Metabolites identified in fetal mouse liver at embryonic day 17.5 (saline-injected dams)

Livers were dissected from mouse fetuses at embryonic day 17.5 whose dams had received saline, the control condition of a maternal immune activation experiment. At this stage the fetal liver is still a major site of blood cell formation as well as of metabolism. Metabolites were identified by matching tandem mass spectra to spectral libraries.

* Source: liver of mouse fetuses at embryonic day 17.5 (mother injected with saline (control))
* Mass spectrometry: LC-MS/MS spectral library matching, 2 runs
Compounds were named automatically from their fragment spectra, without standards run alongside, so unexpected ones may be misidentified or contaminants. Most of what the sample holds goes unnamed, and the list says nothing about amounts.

| metabolite | runs seen in |
| --- | --- |
| Glutamic acid | 2/2 |
| Inosine | 2/2 |
| N6-Succinyl-AMP | 2/2 |
| N6-Succinyladenosine | 2/2 |
| Tyrosine | 2/2 |
| Glutamylphenylalanine | 1/2 |

The purine synthesis intermediates N6-succinyl-AMP and N6-succinyladenosine were matched alongside inosine, glutamate, tyrosine and the dipeptide glutamylphenylalanine. Because fetal liver is rich in blood-forming cells, some of these signals may come from haematopoietic rather than hepatic cells.